Title: Homo sapiens GPATCH8, G patch domain-containing protein 8 (entries 1 to 257 of 515)

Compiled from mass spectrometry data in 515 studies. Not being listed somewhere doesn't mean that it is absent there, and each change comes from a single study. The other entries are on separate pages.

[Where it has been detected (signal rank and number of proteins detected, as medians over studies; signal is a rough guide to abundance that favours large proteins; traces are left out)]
- KBM-7 cells  no. 960 of 7500 (1 study)
- NALM-6 cells  no. 1100 of 8100 (1 study)
- Merkel cell carcinoma xenograft tumor (Homo sapiens with Mus musculus)  no. 1300 of 11000 (1 study)
- urothelial cells  no. 1100 of 7500 (1 study)
- urothelial cells (Homo sapiens with BK polyomavirus)  no. 1100 of 7500 (1 study)
- cultured breast cell line  no. 1100 of 6900 (1 study)
- LM2 cells  no. 1300 of 7400 (1 study)
- SeAx cells  no. 920 of 3500 (1 study)
- T-ALL cells  no. 1400 of 7500 (1 study)
- JJN-3 cells  no. 1500 of 8400 (1 study)
- RC-K8 cells  no. 1500 of 7800 (1 study)
- OCI-Ly1 cells  no. 1500 of 7900 (1 study)
- K029A cells  no. 1400 of 6600 (1 study)
- 1BR3-hTERT cells  no. 1600 of 7400 (1 study)
- HEL cells  no. 1300 of 5500 (1 study)
- iPSC-derived neural cells  no. 1700 of 8300 (1 study)
- iPSC-derived neuronal cells  no. 1600 of 7600 (1 study)
- iPSC-derived retinal pigment epithelium  no. 1600 of 7600 (1 study)
- renal proximal tubular epithelial cells  no. 1700 of 7500 (1 study)
- renal proximal tubular epithelial cells (Homo sapiens with BK polyomavirus)  no. 1700 of 7500 (1 study)
- fibroblasts (Homo sapiens with Murine respirovirus)  no. 1700 of 7300 (1 study)
- MAST109 cells  no. 1900 of 8700 (1 study)
- HLE-B3 cells  no. 1400 of 4600 (1 study)
- NCI-H929 cells  no. 1900 of 8500 (1 study)
- TIG-3 cells  no. 1700 of 6700 (1 study)
- HFFF-TERT fibroblasts (Homo sapiens with Human betaherpesvirus 5)  no. 1800 of 7000 (2 studies, 1400 to 2200)
- A673 cells  no. 1600 of 5900 (2 studies, 620 to 2700)
- THP-1 macrophages (Homo sapiens with Vaccinia virus)  no. 1900 of 7200 (1 study)
- HaCaT cells (Homo sapiens with Human alphaherpesvirus 1)  no. 1700 of 5800 (1 study)
- D283 Med cells  no. 2200 of 9600 (1 study)
- A549 cells (Homo sapiens with Simian adenovirus Y25 with Severe acute respiratory syndrome coronavirus 2)  no. 1800 of 6400 (1 study)
- embryoid bodies  no. 1900 of 7200 (1 study)
- Mast97 cells  no. 2100 of 8700 (1 study)
- ARPE-19 cells  no. 2100 of 8300 (1 study)
- HFFF-TERT fibroblasts  no. 1900 of 6900 (2 studies, 1500 to 2400)
- KCNR cells  no. 2200 of 8700 (1 study)
- testis  no. 1800 of 5700 (1 study)
- SNU-C5 cells (Homo sapiens with Escherichia coli)  no. 2300 of 9100 (1 study)
- HFFF-TERT fibroblasts (Homo sapiens with Vaccinia virus)  no. 2000 of 6900 (2 studies, 1600 to 2400)
- skeletal muscle  no. 1700 of 5100 (1 study)
- SNU-C5 cells  no. 2200 of 8000 (1 study)
- luminal progenitor cells  no. 1900 of 5800 (1 study)
- cervical squamous cell carcinoma cells  no. 2000 of 6300 (1 study)
- Hep3B2.1-7 cells  no. 2100 of 6600 (1 study)
- SW1990 cells  no. 2100 of 7000 (1 study)
- T2 cells  no. 1700 of 4700 (1 study)
- UM-UC-3 cells  no. 1900 of 5200 (1 study)
- SNU-423 cells  no. 2100 of 6600 (1 study)
- ovarian clear cell carcinoma cells  no. 2000 of 6100 (1 study)
- colorectal cancer organoids  no. 2000 of 6200 (1 study)
- BT-20 cells  no. 2300 of 8100 (1 study)
- fibroblasts (Homo sapiens with human cytomegalovirus)  no. 2200 of 6600 (1 study)
- VCaP cells  no. 2300 of 7100 (1 study)
- MOLT-4 cells  no. 2000 of 5600 (2 studies, 1800 to 2200)
- GP2d cells  no. 2100 of 6200 (1 study)
- mesenchymal stem cells  no. 2300 of 6900 (2 studies, 1500 to 3000)
- Flp-In T-REx 293 cells  no. 2500 of 8300 (1 study)
- A549-ACE2 cells (Homo sapiens with Severe acute respiratory syndrome coronavirus 2)  no. 2200 of 6300 (1 study)
- CD34+ hematopoietic stem/progenitor cells  no. 2300 of 7000 (1 study)
- 1321N1 cells  no. 2900 of 11000 (1 study)
- cancer cell lines  no. 2400 of 6900 (2 studies, 1800 to 2900)
- BeWo b30 cells  no. 1800 of 4000 (1 study)
- A549-ACE2 cells  no. 2300 of 6300 (1 study)
- N/TERT-1 keratinocytes  no. 2400 of 6900 (1 study)
- glioblastoma cells  no. 2700 of 8700 (2 studies, 2500 to 2900)
- tumor  no. 2300 of 6200 (1 study)
- A431 cells  no. 2600 of 8000 (2 studies, 2500 to 2700)
- CHME3 cells  no. 1800 of 3800 (1 study)
- embryonic stem cells  no. 2800 of 9000 (3 studies, 1900 to 2900)
- pancreatic neuroendocrine neoplasm  no. 2500 of 7000 (1 study)
- iPSC-derived microglia  no. 2400 of 6500 (1 study)
- Huh7 cells (Homo sapiens with MERS coronavirus)  no. 2500 of 6900 (1 study)
- RKO cells  no. 2500 of 7000 (5 studies, 1300 to 3100)
- diffuse intrinsic pontine glioma cells  no. 1600 of 2600 (1 study)
- MEL202 R625G-DEG cells  no. 2700 of 7900 (1 study)
- tumor pericytes  no. 2300 of 5600 (1 study)
- LM3 cells  no. 2200 of 5300 (1 study)
- GSC456 glioblastoma stem cells  no. 2600 of 7000 (1 study)
- foreskin fibroblasts  no. 2600 of 7200 (1 study)
- KM12L4a cells  no. 2300 of 5600 (1 study)
- MDA-MB-231-LM2 cells  no. 2300 of 5600 (1 study)
- lymphoma cell lines  no. 3000 of 9100 (1 study)
- SK-MEL-147 cells  no. 2800 of 8000 (1 study)
- fibroblasts (Homo sapiens with Human betaherpesvirus 5)  no. 2600 of 6900 (1 study)
- MCF7 and T47D cells  no. 2700 of 7400 (1 study)
- kidney tubular epithelial cells  no. 3100 of 9200 (1 study)
- KYSE-270 cells  no. 2900 of 8300 (1 study)
- HFFF2 cells (Homo sapiens with Human betaherpesvirus 5)  no. 2700 of 6800 (1 study)
- Panc 10.05 cells  no. 2400 of 5500 (1 study)
- MRC-5 cells  no. 2500 of 5900 (1 study)
- THP-1 macrophages  no. 2600 of 6300 (2 studies, 1900 to 3300)
- PANC-1 cells  no. 2900 of 7800 (3 studies, 2900 to 3900)
- pancreatic tumor  no. 3000 of 8200 (2 studies, 1600 to 4400)
- SU.86.86 cells  no. 3000 of 7900 (1 study)
- MDA-MB-231 cells  no. 2600 of 5800 (20 studies, middle half 1800 to 3300)
- A549 cells (Homo sapiens with Influenza A virus)  no. 3200 of 8800 (2 studies, 1600 to 4700)
- SCaBER cells  no. 2500 of 5400 (1 study)
- HT-1080 cells  no. 3100 of 8500 (2 studies, 2900 to 3300)
- breast  no. 2600 of 5900 (1 study)
- Ewing sarcoma cells  no. 2900 of 7300 (1 study)
- MIA PaCa-2 cells  no. 2700 of 6100 (7 studies, 1700 to 4700)
- TT cells  no. 3100 of 8100 (1 study)
- HFF-1 cells (Homo sapiens with Monkeypox virus)  no. 1900 of 3000 (1 study)
- peripheral blood mononuclear cells  no. 2700 of 6100 (4 studies, 2200 to 4500)
- acute myeloid leukemia cells  no. 2300 of 4300 (1 study)
- MRC-5 cells (Homo sapiens with Simian adenovirus Y25 with Severe acute respiratory syndrome coronavirus 2)  no. 2700 of 5900 (1 study)
- hESC-derived organoids  no. 3000 of 7200 (1 study)
- mammary xenograft tumor (Homo sapiens with Mus musculus)  no. 3200 of 8100 (1 study)
- HEK293 Flp-In cells  no. 3300 of 8400 (1 study)
- SK-MEL-28 cells  no. 3700 of 11000 (1 study)
- HFFF2 cells  no. 2900 of 6700 (1 study)
- Kasumi-1 cells  no. 2600 of 5200 (2 studies, 1800 to 3400)
- T24 cells  no. 3200 of 7700 (2 studies, 1800 to 4600)
- LS180 cells  no. 3800 of 11000 (1 study)
- MFM223 and MDA-MB-231 cells  no. 3000 of 6900 (1 study)
- neurons  no. 2800 of 5800 (1 study)
- BLM cells  no. 3200 of 7700 (1 study)
- HPAC cells  no. 2900 of 6100 (1 study)
- SUM159PT cells  no. 2900 of 6400 (3 studies, 2000 to 4000)
- PC-3 cells  no. 3100 of 7200 (6 studies, 1700 to 4600)
- KM12C cells  no. 3000 of 6800 (1 study)
- Caco-2 cells  no. 3100 of 7100 (2 studies, 2200 to 4100)
- memory T cells  no. 2800 of 5500 (1 study)
- KM12SM cells  no. 3100 of 6700 (1 study)
- LS1034 cells  no. 3300 of 7900 (1 study)
- NCI-H1568 cells  no. 3200 of 7200 (1 study)
- U937 cells  no. 2900 of 5800 (5 studies, 1700 to 3800)
- LPS141 cells  no. 3100 of 6600 (1 study)
- HEK293 cells  no. 3200 of 7100 (27 studies, middle half 2600 to 4100)
- dermal fibroblasts  no. 2700 of 5000 (2 studies, 1700 to 3700)
- double-positive cells  no. 2900 of 5800 (1 study)
- DKFZ-BT66 cells  no. 2900 of 5700 (1 study)
- SEM cells  no. 3400 of 8100 (1 study)
- AMO-1 cells  no. 2800 of 5300 (1 study)
- Ramos cells  no. 2900 of 5500 (4 studies, 2000 to 3300)
- synovial membrane  no. 3200 of 7000 (1 study)
- naive T cells  no. 2900 of 5400 (1 study)
- SW620 cells  no. 3200 of 6800 (3 studies, 2600 to 3500)
- cultured cancer cells  no. 3600 of 8300 (1 study)
- 293T cells  no. 3400 of 7600 (1 study)
- induced neurons  no. 3500 of 7800 (2 studies, 2300 to 4700)
- A549 cells  no. 3200 of 6700 (16 studies, middle half 2000 to 4100)
- neural progenitor cells  no. 3400 of 7300 (3 studies, 2900 to 3700)
- fibroblasts  no. 3400 of 7300 (3 studies, 1700 to 5100)
- U1 cells (Homo sapiens with Human immunodeficiency virus 1)  no. 3200 of 6400 (1 study)
- 293T cells (Homo sapiens with Severe acute respiratory syndrome coronavirus 2)  no. 3500 of 7600 (1 study)
- HEK293T cells (Homo sapiens with Severe acute respiratory syndrome coronavirus 2)  no. 2900 of 5200 (1 study)
- aortic smooth muscle cells  no. 2900 of 5300 (1 study)
- HFF-1 cells  no. 3100 of 6000 (2 studies, 920 to 5300)
- MM.1S cells  no. 3200 of 6400 (4 studies, 1800 to 3600)
- HEK293T cells  no. 3100 of 5800 (27 studies, middle half 2200 to 4000)
- iPSC-derived cardiomyocytes  no. 4200 of 11000 (1 study)
- OCI-AML3 cells  no. 2700 of 4300 (3 studies, 2600 to 3700)
- Calu-3 cells  no. 3500 of 7400 (1 study)
- A375 cells  no. 3300 of 6500 (8 studies, middle half 2400 to 3600)
- PEO1 cells  no. 3200 of 6300 (1 study)
- NB1 cells  no. 3700 of 8300 (2 studies, 2000 to 5400)
- JeKo-1 cells  no. 3000 of 5500 (1 study)
- naive pluripotent stem cells  no. 2700 of 4300 (1 study)
- COR-L24 cells  no. 3800 of 8500 (1 study)
- SH-SY5Y cells  no. 3800 of 8400 (9 studies, middle half 2900 to 4600)
- HaCaT cells  no. 3700 of 8400 (3 studies, 1700 to 5700)
- AML cells  no. 3200 of 6000 (3 studies, 2300 to 3500)
- induced regulatory T cells  no. 2400 of 3500 (1 study)
- DKFZ-BT40 cells  no. 3100 of 5600 (1 study)
- pancreatic cancer cells  no. 3300 of 6300 (3 studies, 2000 to 4700)
- Calu-3 cells (Homo sapiens with Severe acute respiratory syndrome coronavirus 2)  no. 3600 of 7400 (2 studies, 3200 to 3900)
- AsPC-1 cells  no. 3400 of 6700 (1 study)
- 22Rv1 cells  no. 3200 of 6000 (4 studies, 2500 to 4300)
- A-498 cells  no. 3600 of 7400 (1 study)
- Huh7 cells (Homo sapiens with Severe acute respiratory syndrome coronavirus 2)  no. 3600 of 7600 (1 study)
- MCF-7 cells  no. 3600 of 7400 (13 studies, middle half 2900 to 4200)
- WM239A cells  no. 3600 of 7200 (1 study)
- HAP1 cells  no. 3500 of 7000 (11 studies, middle half 2500 to 4300)
- colon organoids  no. 3600 of 7500 (1 study)
- NCI-H1975 cells  no. 3800 of 7900 (1 study)
- HCT116 cells  no. 3600 of 7100 (12 studies, middle half 3200 to 4200)
- gastric cancer cell lines  no. 3700 of 7500 (1 study)
- MD55A3 cells  no. 3700 of 7700 (1 study)
- lung  no. 4200 of 9800 (2 studies, 3900 to 4500)
- SET-2 cells  no. 3300 of 5900 (1 study)
- UT-7 cells  no. 3300 of 5900 (1 study)
- C-28/I2 cells  no. 2600 of 3800 (1 study)
- iPSC-derived astrocytes (Homo sapiens with JC polyomavirus)  no. 3700 of 7600 (1 study)
- HepG2 cells  no. 3800 of 7700 (13 studies, middle half 3300 to 4400)
- prostate cancer cells  no. 3900 of 8400 (2 studies, 3400 to 4500)
- SW480 cells  no. 3600 of 6900 (7 studies, 2100 to 5300)
- hTERT RPE-1 cells  no. 3800 of 7800 (2 studies, 2700 to 4900)
- RS4;11 cells  no. 3300 of 5800 (1 study)
- 143B cells  no. 2900 of 4500 (1 study)
- Burkitt lymphoma tumor  no. 3000 of 4900 (1 study)
- A2780 cells  no. 3800 of 7600 (2 studies, 3500 to 4100)
- induced pluripotent stem cells  no. 3800 of 7800 (9 studies, middle half 1900 to 4700)
- MDA-MB-468 cells  no. 3600 of 6700 (3 studies, 3200 to 3600)
- MCF10A cells  no. 3700 of 7200 (5 studies, 2600 to 4900)
- THP-1 cells  no. 3400 of 6100 (8 studies, middle half 2800 to 3900)
- bone marrow plasma cells  no. 3400 of 5900 (1 study)
- metastatic pancreatic ductal adenocarcinoma tumor  no. 3700 of 7000 (1 study)
- U2OS cells  no. 3700 of 7000 (10 studies, middle half 3100 to 4300)
- Jurkat cells  no. 3600 of 6800 (11 studies, middle half 2300 to 4100)
- iPSC-derived myoblasts  no. 3300 of 5700 (1 study)
- HMC3 cells  no. 4000 of 8100 (2 studies, 3500 to 4500)
- DLD-1 cells  no. 4200 of 8900 (3 studies, 1800 to 4500)
- cancer-associated fibroblasts  no. 3500 of 6400 (1 study)
- choroid plexus organoids  no. 3500 of 6300 (1 study)
- skin fibroblasts  no. 3400 of 5700 (3 studies, 2500 to 5100)
- THP-1 cells (Homo sapiens with Semliki Forest virus)  no. 3100 of 4900 (1 study)
- SK-N-BE(2) cells (Homo sapiens with Human alphaherpesvirus 3)  no. 3300 of 5600 (1 study)
- KM12 cells  no. 3300 of 5500 (2 studies, 2500 to 4100)
- Hs 578T cells  no. 3400 of 5600 (2 studies, 3100 to 3600)
- HCCLM3 cells  no. 3400 of 5800 (1 study)
- SD-1 cells  no. 3400 of 5700 (1 study)
- OVCAR-3 cells  no. 4200 of 8700 (2 studies, 3200 to 5200)
- KG-1a cells  no. 3500 of 6000 (1 study)
- OCI-AML2 cells  no. 3300 of 5200 (2 studies, 2800 to 3700)
- VL-17A cells  no. 3500 of 6100 (1 study)
- iPSC-derived cardioids  no. 3100 of 4600 (1 study)
- SK-BR-3 cells  no. 3400 of 5700 (2 studies, 3200 to 3600)
- HT-29 cells  no. 4100 of 8300 (4 studies, 1300 to 4500)
- A549 cells (Homo sapiens with Severe acute respiratory syndrome coronavirus 2)  no. 3500 of 6000 (2 studies, 3100 to 4000)
- T cells  no. 3000 of 4400 (3 studies, 2600 to 3600)
- Flp-In 293 cells  no. 4000 of 7700 (1 study)
- colon  no. 3200 of 4800 (1 study)
- iPSC-derived macrophages  no. 4400 of 9100 (1 study)
- RPE1 cells  no. 3300 of 5100 (2 studies, 2900 to 3700)
- pericytes (Homo sapiens with Severe acute respiratory syndrome coronavirus 2)  no. 3700 of 6500 (1 study)
- SIG-M5 cells  no. 3500 of 5800 (1 study)
- BT-474 cells  no. 4100 of 7700 (2 studies, 3300 to 4900)
- CD4+CCR6+ T cells  no. 3300 of 5000 (1 study)
- iPSC-derived midbrain progenitor cells  no. 3800 of 6700 (1 study)
- DAOY cells  no. 3900 of 7000 (1 study)
- BT40 cells  no. 3200 of 4600 (1 study)
- OCI-AML5 cells  no. 3600 of 5900 (1 study)
- KMS-34 cells  no. 3200 of 4700 (1 study)
- Caco-2 cells (Homo sapiens with Severe acute respiratory syndrome coronavirus 2)  no. 3700 of 6100 (2 studies, 3300 to 4100)
- A549-hACE2 cells (Homo sapiens with Severe acute respiratory syndrome coronavirus 2)  no. 3900 of 6700 (1 study)
- H1299 cells  no. 4100 of 7500 (2 studies, 2900 to 5300)
- PL-21 cells  no. 3600 of 5700 (1 study)
- BJ-5ta cells  no. 3800 of 6400 (1 study)
- A549 cells (Homo sapiens with Human adenovirus C serotype 5)  no. 3600 of 5600 (1 study)
- HFFF-TERT fibroblasts (Homo sapiens with human cytomegalovirus)  no. 3600 of 5800 (1 study)
- SKOV3-IP1 cells  no. 3800 of 6300 (1 study)
- A549-hACE2 cells  no. 3900 of 6700 (1 study)
- K562 cells  no. 4000 of 7000 (15 studies, middle half 3100 to 4300)
- PLB-985 cells  no. 3700 of 5900 (1 study)
- BT-549 cells  no. 4100 of 7200 (2 studies, 3800 to 4400)
- trophectoderm-like cells  no. 4500 of 8600 (1 study)
- pericytes (Homo sapiens with Human immunodeficiency virus 1 with Severe acute respiratory syndrome coronavirus 2)  no. 3900 of 6500 (1 study)
- HEL92.1.7 cells  no. 3700 of 5800 (1 study)
- PNT1A cells  no. 3500 of 5300 (1 study)
- NB4 cells  no. 3800 of 6000 (1 study)
- ME-1 cells  no. 3700 of 5800 (1 study)
- HL-60 cells  no. 3700 of 5900 (1 study)
- LP-1 cells  no. 4400 of 8100 (1 study)
- MV4-11 cells  no. 4000 of 6700 (4 studies, 2100 to 4800)
- dermal microvascular endothelial cells  no. 4000 of 6700 (2 studies, 3300 to 4700)
- GAMG cells  no. 4100 of 7000 (2 studies, 4000 to 4300)